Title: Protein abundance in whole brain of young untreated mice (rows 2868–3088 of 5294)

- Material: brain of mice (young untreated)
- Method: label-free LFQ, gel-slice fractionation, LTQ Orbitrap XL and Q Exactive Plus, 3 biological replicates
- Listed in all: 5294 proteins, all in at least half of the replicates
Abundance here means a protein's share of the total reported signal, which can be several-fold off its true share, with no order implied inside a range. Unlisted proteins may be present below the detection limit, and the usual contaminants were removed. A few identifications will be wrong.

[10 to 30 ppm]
- 2310061I04Rik
- Acp6
- Adam10
- Adam11
- Adpgk
- Aftph
- Agfg2
- Ap1s2
- Apbb1
- Arfgap2
- Arhgef17
- Armt1
- Atg5
- Atp13a1
- Bcap29
- C2cd5
- Capza1
- Cbarp
- Ccdc92
- Celf4
- Chmp5
- Clcn4
- Clic1
- Clpb
- Cntn4
- Coa3
- Cog5
- Col1a2
- Cp
- Cpox
- Cpped1
- Cpt1a
- Cracd
- Csmd2
- Csnk1d
- Dad1
- Dcaf7
- Ddah2
- Dgkq
- Dhodh
- Dnajb1
- Dnajc7
- Dpm1
- Dpp8
- Dzank1
- Echdc2
- Elavl1
- Emc8
- Ephb3
- Evl
- Faf1
- Fam234b
- Fam241b
- Fhip1b
- Fibp
- Fkbp15
- Flad1
- Fnta
- Fsd1l
- Galk1
- Gcat
- Gipc1
- Gng5
- Gorasp2
- Grin2b
- Gyg1
- Hdgfl2
- Hnrnph2
- Ift81
- Ipo11
- Itgam
- Kalrn
- Kcnq2
- Khdrbs1
- Kit
- Lhpp
- Lman2
- Lyst
- Mast3
- Mertk
- Metap2
- Mia2
- Mrps23
- Mtfr1l
- Mtnd1
- Mtrex
- Mycbp
- Mydgf
- Naa10
- Naa35
- Ndel1
- Ngb
- Niban2
- Nkiras1
- Nsun2
- Nt5c3b
- Nudt5
- Ostf1
- Otud7b
- Pcbd2
- Pcsk2
- Pfdn4
- Phospho1
- Pip5k1a
- Pnma8b
- Pnpla8
- Ppip5k2
- Ppm1b
- Ppp2r2d
- Pten
- Ptpmt1
- Rab9a
- Rabgef1
- Rapgef1
- Rbfox1/Rbfox2
- Reps2
- Rexo2
- Ripor1
- Rpl29
- Rpl39
- Rps23
- Rtn4ip1
- S100a1
- Sdc4
- Sdk2
- Selenom
- Serpine2
- Slc12a6
- Slc24a4
- Snap29
- Spon1
- Srp14
- Srrm2
- Srsf5
- Sumo1
- Tbc1d17
- Tbrg4
- Them6
- Thumpd1
- Tiam1
- Tjp1
- Tjp2
- Tmem35a
- Tmx1
- Tnrc6c
- Trappc4
- Trpv2
- Ttc9b
- Tubg1/Tubg2
- Ube2z
- Ube3b
- Umps
- Uros
- Usp32
- Uvrag
- Vamp4
- Vps8
- Wdr26
- Wipi2
- Zw10
- Zwint

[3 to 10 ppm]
- Adck5
- Agpat4
- Araf
- Arhgef10
- Arid1a
- B2m
- Bag5
- Cdh10
- Cdk17
- Ciapin1
- Clvs2
- Commd5
- Cope
- Coq3
- Cpsf6
- Cyp2d22
- Dennd4c
- Eif3g
- Emc2
- Ephb2
- Erh
- Fhl1
- Fmn2
- Gfus
- Hexa
- Htatsf1
- Iah1
- Itch
- Lamtor3
- Map2k6
- Mob1a/Mob1b
- Mprip
- Mtif2
- Nqo2
- Pcdh10
- Pcnp
- Pds5b
- Pgam5
- Pkia
- Prkar1b
- Rab33b
- Rabgap1l
- Ranbp2
- Rcc2
- Reep1
- Rimoc1
- Rraga
- S100a16
- Selenoo
- Shank3
- Slc25a1
- Srgap1
- Syt5
- Tacc1
- Tbc1d10b
- Tmem11
- Ubr3
- Urod
- Usp25
- Wdr91